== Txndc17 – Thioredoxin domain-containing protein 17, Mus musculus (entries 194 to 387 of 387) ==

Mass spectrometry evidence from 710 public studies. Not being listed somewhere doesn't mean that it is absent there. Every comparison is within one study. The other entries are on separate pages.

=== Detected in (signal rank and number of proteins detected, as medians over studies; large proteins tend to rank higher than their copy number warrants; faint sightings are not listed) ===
- heart infarct border zone | no. 1200 of 2900 (1 study)
- muscle | no. 1300 of 3500 (2 studies, 830 to 1800)
- bone marrow neutrophils | no. 1400 of 4000 (3 studies, 630 to 1600)
- osteoclasts | no. 1300 of 3400 (1 study)
- submandibular gland | no. 1400 of 3900 (1 study)
- retina | no. 1600 of 4800 (7 studies, 1100 to 2200)
- blood basophils | no. 1400 of 3700 (1 study)
- brain | no. 1600 of 5000 (33 studies, middle half 1200 to 2100)
- GT1-7 cells | no. 1400 of 3700 (1 study)
- Th17 cells | no. 1300 of 3100 (1 study)
- germinal vesicle oocytes | no. 1400 of 3800 (2 studies, 850 to 2000)
- cortex | no. 1500 of 4200 (3 studies, 940 to 1900)
- Y1 cells | no. 1400 of 3400 (1 study)
- glomerulus | no. 1500 of 4200 (5 studies, 430 to 2500)
- mIMCD-3 cells | no. 1700 of 5100 (2 studies)
- lens | no. 1300 of 3100 (2 studies)
- dentate gyrus granule cell layer | no. 1500 of 3700 (1 study)
- head | no. 1800 of 5800 (1 study)
- LM3 cells | no. 1800 of 5800 (1 study)
- cortical cultures | no. 1600 of 4200 (1 study)
- MPC3 cells | no. 1200 of 2500 (1 study)
- T-cell blasts | no. 1500 of 4100 (1 study)
- hippocampal CA pyramidal cell layer | no. 1500 of 3800 (1 study)
- tibialis anterior muscle | no. 1200 of 2500 (2 studies, 660 to 1700)
- back skin | no. 1500 of 3600 (1 study)
- synovial fluid | no. 1100 of 2000 (1 study)
- cultured microglia | no. 2000 of 7000 (1 study)
- lens fiber cells | no. 1200 of 2300 (1 study)
- late 2-cell embryo | no. 1800 of 5200 (2 studies, 610 to 2900)
- cortical cultures (Mus musculus with Human alphaherpesvirus 1) | no. 1600 of 4100 (1 study)
- frontal cortex | no. 1300 of 2800 (2 studies, 700 to 1900)
- cortico-hippocampal neurons | no. 1500 of 3800 (1 study)
- sperm | no. 1600 of 4200 (3 studies, 1400 to 1800)
- RAW264.7 cells (Mus musculus with Streptococcus suis) | no. 1400 of 2800 (1 study)
- colon (Mus musculus with Citrobacter rodentium) | no. 1800 of 4700 (1 study)
- corpus callosum | no. 1800 of 5100 (2 studies, 1300 to 2400)
- lung tumor-derived cells | no. 1100 of 1800 (1 study)
- hematopoietic progenitor cells | no. 2100 of 6600 (1 study)
- subcutaneous adipose tissue | no. 2100 of 6200 (2 studies, 1900 to 2200)
- Ba/F3 cells | no. 1800 of 4900 (3 studies, 1600 to 2500)
- olfactory bulb | no. 1500 of 3200 (2 studies, 1100 to 1900)
- motor cortex | no. 1200 of 2100 (1 study)
- Pfa1 embryonic fibroblasts | no. 1200 of 1900 (1 study)
- hepatocytes | no. 2000 of 5300 (4 studies, 360 to 3800)
- J774A.1 cells | no. 2100 of 5900 (1 study)
- MEF cells | no. 2000 of 5100 (1 study)
- late 1-cell embryo | no. 2000 of 5200 (2 studies, 770 to 3200)
- fibroblasts | no. 2200 of 6400 (2 studies, 1900 to 2500)
- ventral tegmental area | no. 1600 of 3200 (1 study)
- primary neurons | no. 2700 of 9200 (1 study)
- naive CD4+ T cells | no. 1700 of 3800 (3 studies, 1200 to 2500)
- distal colon | no. 2200 of 6000 (1 study)
- immortalized macrophages | no. 2000 of 4900 (1 study)
- B cells | no. 2300 of 6000 (1 study)
- proximal colon | no. 2300 of 5900 (1 study)
- alveolar type 2 cells | no. 1800 of 3700 (1 study)
- neural retina | no. 2300 of 6200 (2 studies, 2200 to 2500)
- lymph node fibroblastic reticular cells | no. 1600 of 2800 (1 study)
- AML cells | no. 2200 of 5600 (1 study)
- bone marrow pro/pre-B cells | no. 1900 of 4200 (1 study)
- naive CD8+ T cells | no. 2100 of 4700 (2 studies, 1500 to 2600)
- reticulocytes | no. 1500 of 2500 (1 study)
- cortical thymic epithelial cells | no. 1700 of 2900 (1 study)
- kidney medullary cells | no. 2000 of 4200 (1 study)
- diaphragm | no. 2400 of 6100 (1 study)
- neural stem cells | no. 2000 of 4000 (3 studies, 740 to 2700)
- tail tendon | no. 1500 of 2300 (1 study)
- spermatocytes | no. 2800 of 7000 (1 study)
- lung fibroblasts | no. 2800 of 7100 (1 study)
- liver endothelial cells | no. 2100 of 4100 (1 study)
- lineage-negative bone marrow cells | no. 2200 of 4000 (1 study)
- spinal cord neural stem cells | no. 2500 of 5400 (1 study)
- thalamus | no. 3300 of 8800 (1 study)
- liver sinusoidal endothelial cells | no. 2800 of 6500 (1 study)
- thoracic aorta | no. 3200 of 7900 (1 study)
- induced regulatory T cells | no. 2200 of 3800 (1 study)
- glomerular endothelial cells | no. 2300 of 4000 (1 study)
- cancer-associated fibroblasts | no. 2700 of 5500 (1 study)
- bone marrow monocytes | no. 2300 of 4100 (1 study)
- round spermatids | no. 2800 of 6100 (2 studies, 2300 to 3400)
- activated CD4+ T cells | no. 2500 of 4600 (2 studies, 2300 to 2700)
- LLC cells | no. 2800 of 5500 (1 study)
- cortical GFP-negative cells | no. 2600 of 4700 (1 study)
- lung tumor | no. 2700 of 5000 (2 studies, 2300 to 3100)
- mesangial cells | no. 2300 of 3500 (1 study)
- B16 cells | no. 2900 of 5600 (1 study)
- prefrontal cortex | no. 3200 of 6200 (3 studies, 2900 to 3600)
- cortical neurons (Mus musculus with West Nile virus) | no. 2900 of 4800 (1 study)
- forebrain | no. 2900 of 4700 (2 studies, 1200 to 4600)
- spleen B cells | no. 3100 of 5300 (1 study)
- podocytes | no. 3200 of 5500 (2 studies, 2100 to 4400)
- mammary xenograft tumor (Homo sapiens with Mus musculus) | no. 4200 of 8100 (1 study)
- lymph node T cells | no. 4400 of 7000 (1 study)
- mini-oocytes | no. 4100 of 6000 (1 study)
- ML-1 cells | no. 4500 of 7100 (1 study)
- cortical astrocytes | no. 4400 of 6500 (1 study)
- hippocampal graft (Homo sapiens with Mus musculus) | no. 4900 of 7600 (1 study)
- embryo head | no. 4900 of 7400 (1 study)

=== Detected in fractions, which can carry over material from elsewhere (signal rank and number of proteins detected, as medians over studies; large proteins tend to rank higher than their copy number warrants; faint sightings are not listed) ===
- dental epithelium, cytoplasm | no. 73 of 790 (1 study)
- dental epithelium, nucleus | no. 140 of 2000 (1 study)
- C2C12 cells, cytoplasm | no. 370 of 6900 (1 study)
- bone marrow neutrophils, neutrophil extracellular traps | no. 360 of 4600 (1 study)
- gonadal white adipocytes, culture medium | no. 450 of 6900 (1 study)
- fibroblasts, culture medium | no. 250 of 1900 (2 studies, 210 to 290)
- embryonic fibroblasts, culture medium | no. 310 of 2300 (2 studies, 250 to 360)
- MIN6 cells, culture medium | no. 230 of 1100 (1 study)
- cortical neuron neurites, neurites | no. 480 of 4500 (1 study)
- kidney, nuclear extract | no. 600 of 7200 (1 study)
- bone marrow neutrophils, neutrophil extracellular traps (Mus musculus with SFTS virus) | no. 490 of 4200 (1 study)
- iKras PDAC cells, OOPS organic phase | no. 390 of 2600 (1 study)
- bone marrow, cytoplasm | no. 670 of 7300 (1 study)
- bone marrow-derived macrophages, culture medium | no. 320 of 1200 (1 study)
- brain microvessels, microvascular fragments | no. 940 of 9100 (1 study)
- hepatic stellate cells, cytosol | no. 560 of 3100 (1 study)
- 9091 pancreatic cancer cells, culture medium | no. 530 of 2700 (1 study)
- mesothelial cells, cytosol | no. 690 of 4200 (1 study)
- small intestinal epithelial cells, cytosol | no. 800 of 4900 (1 study)
- cortical neuron soma, soma | no. 930 of 5800 (1 study)
- embryonic stem cells, chromatin | no. 1100 of 7900 (1 study)
- pancreatic cancer cells, culture medium | no. 720 of 2800 (1 study)
- primary hepatocytes, culture medium | no. 730 of 2900 (1 study)
- astrocytes, culture medium | no. 810 of 3400 (1 study)
- skeletal muscle, soluble fraction | no. 790 of 3100 (1 study)
- cerebral cortex, cytosol | no. 1400 of 8200 (1 study)
- embryonic stem cells, nucleus | no. 1000 of 4200 (1 study)
- embryonic stem cells, cytosol | no. 910 of 3300 (1 study)
- hippocampus, synaptosomes | no. 1200 of 5000 (1 study)
- hippocampus, cytosol | no. 1500 of 7800 (1 study)
- MH-S cells, extracellular vesicles | no. 1200 of 4300 (1 study)
- liver, nuclear extract | no. 1500 of 6500 (1 study)
- liver, cytoplasm | no. 1900 of 6600 (1 study)
- lung, nuclear extract | no. 2200 of 7400 (1 study)

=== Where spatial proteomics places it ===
- cytosol | liver, E14TG2a cells
- cytoplasm | liver

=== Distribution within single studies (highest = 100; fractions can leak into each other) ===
- thymus 100, lung 71, spleen 65, kidney 48
- 4-cell embryo 100, late 2-cell embryo 93, morula 88, 8-cell embryo 78, down to blastocyst 42
- BV-2 cells 100, microglia 61, cultured microglia 21
- kidney 100, liver 43, brain 29
- paw skin 100, sciatic nerve 61, dorsal root ganglion 45, dorsal spinal cord 26
- fractions of neural stem cells: cytosol 100, whole 35, nucleus 8

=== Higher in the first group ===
- secreted proteins in concentrated culture supernatant of mouse 9091 pancreatic cancer cells | trametinib plus nintedanib (7 days) vs untreated | 1.6-fold (n=3)
- aorta arch of adult male Ldlr-/- mice | high-fat diet vs normal chow diet | 2.6-fold (n=5)
- primary B cells from mouse lymph nodes | activated vs naive | 1.6-fold (n=3)
- mouse Ba/F3 cells expressing FLT3-ITD with the insertion in the juxtamembrane domain | quizartinib (24 h) vs untreated | 1.5-fold (n=4)
- single pre-implantation mouse embryos | mTOR inhibitor (5 days) vs normal E4.5 | 1.8-fold (n=4)
- mouse embryonic fibroblasts and early iPSC colonies during reprogramming with Yamanaka factors | day 3 vs day 0 of reprogramming, CYLD-deficient | 1.8-fold (n=3)
- neutrophils differentiated from mouse Hoxb8 cells for 4 days vs mouse Hoxb8 cell-derived progenitors, before differentiation | day 4 neutrophils vs day 0 progenitors, control cells | 1.5-fold (n=3)
- immortalized bone-marrow-derived macrophages from mice | transfected Kdo2-lipid A (1 ng/mL, 24 h) vs untreated | 1.6-fold (n=3)
- immortalized bone-marrow-derived macrophages from mice | Pam3CSK4 priming then transfected Kdo2-lipid A vs untreated | 1.6-fold (n=3)
- inguinal white adipose tissue of adult male C57BL/6J mice | high-fat diet-induced obesity vs chow-fed control | 2.7-fold (n=5)
- mini-gut organoids grown from mouse Lgr5+ intestinal stem cells in Matrigel | differentiated enterocyte-like state (Wnt inhibition with IWP-2) vs crypt-like state (Wnt stimulation with CHIR99021) | 2.7-fold (n=3)
- mini-gut organoids grown in Matrigel from mouse Lgr5+ intestinal stem cells | differentiated (Wnt inhibition, IWP-2) vs crypt-like (Wnt stimulation, CHIR99021) | 2.7-fold (n=3)
- small intestinal organoids from VillinCreER T2 Cdk8 flox/flox Cdk19 knockout mice | 4-OHT-induced Cdk8 deletion (Cdk8/19 knockout) vs ethanol vehicle | 1.6-fold (n=3)
- livers of adult female mice after 24 h fasting | hepatocyte Tsc1 knockout with RagA GTP vs wild type | 1.6-fold (n=4)
- cytoplasmic fraction of livers from 3-month-old C57BL/6 mice | hepatocyte-specific Atg7 knockout vs control | 1.7-fold
- mouse macrophages in culture | Neisseria OMVs (50 µg/mL, 24 h) vs PBS | 1.6-fold (n=3)
- mouse NIH-3T3 fibroblasts | valinomycin vs vehicle | 2.7-fold (n=3)
- mouse NIH/3T3 fibroblasts | cycloheximide vs control | 1.5-fold (n=4)
- sciatic nerve of 4-week-old female mice | spared nerve injury vs sham surgery, 14 days after | 1.5-fold (n=5)
- back skin of adult mice | imiquimod with vehicle gel vs vehicle gel only | 1.6-fold (n=6)

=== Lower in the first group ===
- primary B cells from mouse lymph nodes, activated in culture | LPS + IL-4 stimulation vs naive | 2.1-fold (n=3)
- CD19+ B cells sorted from lymph nodes of adult C57BL/6 mice | LPS and IL-4 (24 h) vs naive | 2.7-fold (n=3)
- EpCAM+ colonic epithelial cells sorted from distal colon of C57BL/6 mice | wild-type C. rodentium-attached cells (6 dpi) vs uninfected | 3.9-fold (n=3)
- EpCAM+ colonic epithelial cells sorted from distal colon of C57BL/6 mice | CRM12 C. rodentium-attached cells (6 dpi) vs uninfected | 3-fold (n=3)
- EpCAM+ colonic epithelial cells sorted from distal colon of C57BL/6 mice | C. rodentium-attached vs non-attached cells, wild-type infection at 6 dpi | 1.9-fold (n=3)
- EpCAM+ colonic epithelial cells sorted from distal colon of C57BL/6 mice | C. rodentium-attached vs non-attached cells, CRM12 infection at 6 dpi | 1.7-fold (n=3)
- mouse embryonic fibroblasts and early iPSC colonies during reprogramming with Yamanaka factors | CYLD-deficient vs wild-type, day 3 of reprogramming | 2.5-fold (n=3)
- mouse embryonic fibroblasts and early iPSC colonies during reprogramming with Yamanaka factors | CYLD-deficient vs wild-type, day 4 of reprogramming | 2.6-fold (n=3)
- cytoplasmic fraction of livers from 3-month-old C57BL/6 mice | p62 T352A knock-in vs p62 wild type, both with hepatocyte Atg7 knockout | 1.7-fold
- liver of mice | high-fat diet vs low-fat diet | 1.6-fold (n=5)
- mouse embryonic fibroblast (MEF) cells | osmotic stress (sucrose 450 mosm/L, 24 h) vs control medium, both mock transfected | 2.7-fold (n=5)
- mouse embryonic fibroblast (MEF) cells | osmotic stress (sucrose 450 mosm/L, 24 h) vs control medium, both Bpgm knockdown | 2.5-fold (n=5)
- mouse MH22a hepatoma cells | tirapazamine-resistant subline (kept in 5 µM tirapazamine) vs parental line | 1.3-fold (n=3)
- primary hepatocytes isolated from liver of adult male C57BL/6NTac mice and 2D-cultured vs liver of adult male C57BL/6NTac mice | 24 h 2D culture of primary hepatocytes vs whole liver | 2.5-fold (n=8)
- sorted blood reticulocytes of mice | Ube2h conditional knockout vs wild type | 1.4-fold (n=3)
- tears of adult female mice | Pax6+/- mutant vs Pax6+/+ control, basal tears | 1.6-fold (n=5)

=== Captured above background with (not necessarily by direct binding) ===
- anti-FLAG pull-downs from crosslinked chromatin of mouse embryonic stem cells | wild-type Morc3-3xFLAG rescue pull-down vs untagged control pull-down | quantified only in Morc3 wt rescue (n=3)
- anti-HA lysosome immunoprecipitates from mouse Neuro-2a neuroblastoma cells | TMEM192-3xHA anti-HA LysoIP vs untagged background, cells without human APOE | 16-fold (n=3)
- anti-HA lysosome immunoprecipitates from mouse Neuro-2a neuroblastoma cells | TMEM192-3xHA anti-HA LysoIP vs untagged background, cells expressing human APOE4 | 22-fold (n=3)

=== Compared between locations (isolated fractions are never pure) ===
- extracellular vesicles from mouse 4T1 breast cancer cells | MoVes vs small EVs | 1.9-fold higher (n=3)
- Mus musculus | brain capillary fraction vs whole brain lysate | 4.9-fold lower (n=4)
- Mus musculus | dorsal spinal cord vs dorsal root ganglia | 1.6-fold lower (n=6)
- fractions of E14 mouse embryonic stem cells | nuclear extract vs cytosolic fraction | 4.5-fold lower (n=2)
- FACS-sorted cells from mouse embryonic stem cell-derived gastruloids | BFP-positive vs reporter-negative cells | 1.8-fold higher (n=3)
- FACS-sorted cells from mouse embryonic stem cell-derived gastruloids | RFP-positive vs reporter-negative cells | 1.9-fold higher (n=3)
- Mus musculus | kidney vs brain | 3.4-fold higher (n=2)
- Mus musculus nuclear extract | kidney vs liver, ZT4 | 3.8-fold higher (n=3)
- Mus musculus nuclear extract | kidney vs liver, ZT7 | 3.3-fold higher (n=3)
- Mus musculus | liver vs brain | 1.5-fold higher (n=2)
- mouse neural stem cells | nucleus vs whole cell input | 4.5-fold lower (n=4)
- mouse neural stem cells | nucleus vs cytosol | 13-fold lower (n=4)
- Mus musculus | pDC vs cDC2 | 13-fold higher (n=4)
- soleus muscle of mice, dissected into parts | tendon vs central muscle | 1.9-fold lower (n=4)

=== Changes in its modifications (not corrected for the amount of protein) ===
- Y76 phosphotyrosine (Q9CQM5): mouse NMuMG mammary epithelial cells stably expressing the indicated construct | Fgfr2 lacking exon 18 vs full-length Fgfr2 | 2-fold higher (n=3)